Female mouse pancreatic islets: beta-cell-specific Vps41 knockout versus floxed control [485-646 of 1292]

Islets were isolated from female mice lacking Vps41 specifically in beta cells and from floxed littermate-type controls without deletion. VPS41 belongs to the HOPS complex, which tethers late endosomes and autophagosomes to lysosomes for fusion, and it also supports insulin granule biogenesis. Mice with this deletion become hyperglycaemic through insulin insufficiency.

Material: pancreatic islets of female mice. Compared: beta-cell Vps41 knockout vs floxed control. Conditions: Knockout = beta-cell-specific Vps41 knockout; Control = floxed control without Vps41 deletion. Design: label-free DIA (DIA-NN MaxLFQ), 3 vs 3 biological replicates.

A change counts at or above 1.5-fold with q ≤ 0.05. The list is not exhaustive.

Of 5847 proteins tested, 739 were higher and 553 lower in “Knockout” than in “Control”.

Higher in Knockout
gene_name	protein_name	fold_change	replicates_agreeing
Niban1	Protein Niban 1	2.4×	3/3
Aldh16a1	Aldehyde dehydrogenase family 16 member A1	2.4×	3/3
S100a16	Protein S100-A16	2.4×	3/3
Mon1a	Vacuolar fusion protein MON1 homolog A	2.4×	3/3
Tubb6	Tubulin beta-6 chain	2.4×	3/3
Myh11	Myosin-11	2.4×	3/3
Khnyn	Protein KHNYN	2.4×	3/3
Bnip3l	BCL2/adenovirus E1B 19 kDa protein-interacting protein 3-like	2.4×	3/3
Cat	Catalase	2.4×	3/3
Ldah	Lipid droplet-associated hydrolase	2.4×	3/3
Nsdhl	Sterol-4-alpha-carboxylate 3-dehydrogenase, decarboxylating	2.4×	3/3
Rraga	Ras-related GTP-binding protein A	2.4×	3/3
Eng	Endoglin	2.4×	3/3
Slfn5	Schlafen family member 5	2.4×	3/3
Aldh1a7	Aldehyde dehydrogenase, cytosolic 1	2.4×	3/3
Klhdc4	Kelch domain-containing protein 4	2.4×	3/3
Agpat4	1-acyl-sn-glycerol-3-phosphate acyltransferase delta	2.4×	3/3
Gprc5c	G-protein coupled receptor family C group 5 member C	2.4×	3/3
Cyp2d22	Cytochrome P450 CYP2D22	2.4×	3/3
Gucy1b1	Guanylate cyclase soluble subunit beta-1	2.4×	3/3
Nudt8	Mitochondrial coenzyme A diphosphatase NUDT8	2.4×	3/3
Enpep	Glutamyl aminopeptidase	2.4×	3/3
Man2b1	Lysosomal alpha-mannosidase	2.4×	3/3
Gm2a	Ganglioside GM2 activator	2.4×	3/3
Snap47	Synaptosomal-associated protein 47	2.4×	3/3
Cd63	CD63 antigen	2.4×	3/3
Gatm	Glycine amidinotransferase, mitochondrial	2.4×	3/3
Tanc1	Protein TANC1	2.3×	3/3
Gstt2	Glutathione S-transferase theta-2	2.3×	3/3
Tns1	Tensin 1	2.3×	3/3
Cd59a	CD59A glycoprotein	2.3×	3/3
Dock1	Dedicator of cytokinesis protein 1	2.3×	3/3
Ppp2r5b	Serine/threonine-protein phosphatase 2A 56 kDa regulatory subunit beta isoform	2.3×	3/3
Dglucy	D-glutamate cyclase, mitochondrial	2.3×	3/3
Syngr3	Synaptogyrin-3	2.3×	3/3
Gpx2	Glutathione peroxidase 2	2.3×	3/3
Tpm2	Tropomyosin beta chain	2.3×	3/3
Sidt2	SID1 transmembrane family member 2	2.3×	3/3
Entpd1	Ectonucleoside triphosphate diphosphohydrolase 1	2.3×	3/3
Atg9a	Autophagy-related protein 9A	2.3×	3/3
Slc6a2	Sodium-dependent noradrenaline transporter	2.3×	3/3
Hmgcs1	Hydroxymethylglutaryl-CoA synthase, cytoplasmic	2.3×	3/3
Ccdc126	Coiled-coil domain-containing protein 126	2.3×	3/3
Ciao2a	Cytosolic iron-sulfur assembly component 2A	2.3×	3/3
Eno2	Gamma-enolase	2.3×	3/3
Fuom	Fucose mutarotase	2.3×	3/3
Cav2	Caveolin-2	2.3×	3/3
Slc23a2	Solute carrier family 23 member 2	2.3×	3/3
Ahsg	Alpha-2-HS-glycoprotein	2.3×	3/3
Prlr	Prolactin receptor	2.3×	3/3
Vim	Vimentin	2.3×	3/3
Hexa	Beta-hexosaminidase subunit alpha	2.3×	3/3
Cald1	Caldesmon 1	2.3×	3/3
Bcap29	B-cell receptor-associated protein 29	2.3×	3/3
Camk1	Calcium/calmodulin-dependent protein kinase type 1	2.3×	3/3
Ptrh1	Probable peptidyl-tRNA hydrolase	2.3×	3/3
Sgsh	Heparan N-sulfatase	2.3×	3/3
Man2a1	Alpha-mannosidase 2	2.3×	3/3
Hexb	Beta-hexosaminidase subunit beta	2.3×	3/3
Ppif	Peptidyl-prolyl cis-trans isomerase F, mitochondrial	2.3×	3/3
Hgsnat	Heparan-alpha-glucosaminide N-acetyltransferase	2.2×	3/3
Snx14	Sorting nexin-14	2.2×	3/3
Csrp1	Cysteine and glycine-rich protein 1	2.2×	3/3
Smpdl3a	Cyclic GMP-AMP phosphodiesterase SMPDL3A	2.2×	3/3
Cav1	Caveolin-1	2.2×	3/3
Pip4p2	Type 2 phosphatidylinositol 4,5-bisphosphate 4-phosphatase	2.2×	3/3
Lamtor3	Ragulator complex protein LAMTOR3	2.2×	3/3
Neu1	Sialidase-1	2.2×	3/3
Flna	Filamin-A	2.2×	3/3
Cavin2	Caveolae-associated protein 2	2.2×	3/3
Msmo1	Methylsterol monooxygenase 1	2.2×	3/3
Pdzk1ip1	PDZK1-interacting protein 1	2.2×	3/3
Cd82	CD82 antigen	2.2×	3/3
Smyd5	Protein-lysine N-trimethyltransferase SMYD5	2.2×	3/3
Phgdh	D-3-phosphoglycerate dehydrogenase	2.2×	3/3
Selenbp1	Methanethiol oxidase	2.2×	3/3
Siae	Sialate O-acetylesterase	2.2×	3/3
Ctss	Cathepsin S	2.2×	3/3
Hebp1	Heme-binding protein 1	2.2×	3/3
Mettl7a1	Methyltransferase-like 7A1	2.2×	3/3
Fabp4	Fatty acid-binding protein, adipocyte	2.2×	3/3

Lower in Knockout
symbol	protein	fold_change	replicates_agreeing
Stk11	Serine/threonine-protein kinase STK11	1.8×	2/2
Selenoh	Selenoprotein H	1.8×	3/3
Nolc1	Nucleolar and coiled-body phosphoprotein 1	1.8×	3/3
Pcbp3	Poly(rC)-binding protein 3	1.8×	3/3
Rnf40	E3 ubiquitin-protein ligase BRE1B	1.8×	3/3
Sec24d	Sec24-related gene family, member D (S. cerevisiae)	1.8×	3/3
Ddx50	ATP-dependent RNA helicase DDX50	1.8×	3/3
Prkdc	DNA-dependent protein kinase catalytic subunit	1.8×	3/3
Pkp4	Plakophilin-4	1.8×	3/3
Vil1	Villin-1	1.8×	3/3
Hdgfl3	Hepatoma-derived growth factor-related protein 3	1.8×	3/3
Llgl2	LLGL scribble cell polarity complex component 2	1.8×	3/3
Cirbp	Cold-inducible RNA-binding protein	1.8×	3/3
Tnr	Tenascin-R	1.8×	3/3
Dr1	Protein Dr1	1.8×	3/3
Paf1	RNA polymerase II-associated factor 1 homolog	1.8×	3/3
Psap	Prosaposin	1.8×	3/3
Ubxn7	UBX domain-containing protein 7	1.8×	3/3
Coq3	Ubiquinone biosynthesis O-methyltransferase, mitochondrial	1.8×	3/3
Gnaz	Guanine nucleotide-binding protein G(z) subunit alpha	1.7×	3/3
Htatsf1	17S U2 SnRNP complex component HTATSF1	1.7×	3/3
Cadps2	Calcium-dependent secretion activator 2	1.7×	3/3
Rbm6	RNA-binding motif protein 6	1.7×	3/3
Thoc6	THO complex subunit 6 homolog	1.7×	3/3
Srsf9	Serine/arginine-rich splicing factor 9	1.7×	3/3
Fam114a1	Protein Noxp20	1.7×	3/3
Chchd2	Coiled-coil-helix-coiled-coil-helix domain-containing protein 2	1.7×	3/3
Hdgfl2	Hepatoma-derived growth factor-related protein 2	1.7×	3/3
Zcchc8	Zinc finger CCHC domain-containing protein 8	1.7×	3/3
Xpo4	Exportin-4	1.7×	3/3
Ube2e1	Ubiquitin-conjugating enzyme E2 E1	1.7×	3/3
Cmc4	Cx9C motif-containing protein 4	1.7×	3/3
Gfpt1	Glutamine--fructose-6-phosphate aminotransferase [isomerizing] 1	1.7×	3/3
Cplx2	Complexin-2	1.7×	3/3
Dcps	m7GpppX diphosphatase	1.7×	3/3
Asf1a	Histone chaperone ASF1A	1.7×	3/3
Rprd1a	Regulation of nuclear pre-mRNA domain-containing protein 1A	1.7×	3/3
Thoc7	THO complex subunit 7 homolog	1.7×	3/3
Mta1	Metastasis-associated protein MTA1	1.7×	3/3
Dnajc9	DnaJ homolog subfamily C member 9	1.7×	3/3
Tcof1	Treacle protein	1.7×	3/3
Smap	Small acidic protein	1.7×	3/3
Glt8d1	Glycosyltransferase 8 domain-containing protein 1	1.7×	3/3
Scly	Selenocysteine lyase	1.7×	3/3
Wtap	Pre-mRNA-splicing regulator WTAP	1.7×	3/3
Srrm1	Serine/arginine repetitive matrix protein 1	1.7×	3/3
Ints14	Integrator complex subunit 14	1.7×	3/3
Coq4	Ubiquinone biosynthesis protein COQ4 homolog, mitochondrial	1.7×	3/3
Hmbs	Porphobilinogen deaminase	1.7×	3/3
Mboat2	Membrane-bound glycerophospholipid O-acyltransferase 2	1.7×	3/3
Sez6l2	Seizure 6-like protein 2	1.7×	3/3
Pcdhga5	Protocadherin gamma A5	1.7×	2/2
Smarcd1	SWI/SNF-related matrix-associated actin-dependent regulator of chromatin subfamily D member 1	1.7×	3/3
Prkca	Protein kinase C alpha type	1.7×	3/3
Hmg20a	High mobility group protein 20A	1.7×	3/3
IntS13	Integrator complex subunit 13	1.7×	3/3
Hnrnph3	Heterogeneous nuclear ribonucleoprotein H3	1.7×	3/3
Smarcc2	SWI/SNF complex subunit SMARCC2	1.7×	3/3
Rnps1	RNA-binding protein with serine-rich domain 1	1.7×	3/3
Coq6	Ubiquinone biosynthesis monooxygenase COQ6, mitochondrial	1.7×	3/3
Ash2l	Set1/Ash2 histone methyltransferase complex subunit ASH2	1.7×	3/3
Pik3c2a	Phosphatidylinositol 4-phosphate 3-kinase C2 domain-containing subunit alpha	1.7×	3/3
Smarca5	SWI/SNF-related matrix-associated actin-dependent regulator of chromatin subfamily A member 5	1.7×	3/3
Adnp	Activity-dependent neuroprotector homeobox protein	1.7×	3/3
Smndc1	Survival of motor neuron-related-splicing factor 30	1.7×	3/3
Ilf3	Interleukin enhancer-binding factor 3	1.7×	3/3
Pold2	DNA polymerase delta subunit 2	1.7×	3/3
Bcas2	Pre-mRNA-splicing factor SPF27	1.7×	3/3
Gtf2i	General transcription factor II-I	1.7×	3/3
Srsf11	Serine and arginine-rich-splicing factor 11	1.7×	3/3
Gtf2f2	General transcription factor IIF subunit 2	1.7×	3/3
Pspc1	Paraspeckle component 1	1.7×	3/3
Thoc2	THO complex subunit 2	1.7×	3/3
Prkce	Protein kinase C epsilon type	1.7×	3/3
Dido1	Death-inducer obliterator 1	1.7×	3/3
Bclaf1	Bcl-2-associated transcription factor 1	1.7×	3/3
Loxl2	Lysyl oxidase homolog 2	1.7×	3/3
Usp39	Ubiquitin carboxyl-terminal hydrolase 39	1.7×	3/3
Shc1	SHC-transforming protein 1	1.7×	3/3
Rprd2	Regulation of nuclear pre-mRNA domain-containing protein 2	1.7×	3/3
Hnrnpdl	Heterogeneous nuclear ribonucleoprotein D-like	1.7×	3/3